Amuc_1592 (Superoxide dismutase), Akkermansia muciniphila [B2ULM5]

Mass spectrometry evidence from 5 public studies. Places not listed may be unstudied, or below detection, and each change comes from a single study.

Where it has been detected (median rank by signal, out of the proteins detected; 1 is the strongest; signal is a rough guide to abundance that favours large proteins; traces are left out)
- cultured cells: rank 82 of 710 (3 studies, 49 to 290)
- feces (Mus musculus with Bacteroides caecimuris with Akkermansia muciniphila): rank 410 of 3900 (1 study)

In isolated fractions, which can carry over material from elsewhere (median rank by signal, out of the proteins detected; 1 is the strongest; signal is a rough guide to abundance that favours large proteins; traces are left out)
- cultured cells, EV-free supernatant: rank 19 of 1000 (1 study)

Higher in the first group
- feces of gnotobiotic mice colonized with Bacteroides caecimuris | added Akkermansia muciniphila vs Bacteroides caecimuris alone, in control mice | quantified only in wild type, +Akkermansia (n=6)
- feces of gnotobiotic mice colonized with Bacteroides caecimuris | added Akkermansia muciniphila vs Bacteroides caecimuris alone, in Hsp60-deleted mice | quantified only in Hsp60 deletion, +Akkermansia (n=6)

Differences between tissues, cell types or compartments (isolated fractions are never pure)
- secreted fractions of Akkermansia muciniphila culture medium | extracellular vesicles vs EV-free supernatant | 600-fold lower (n=3)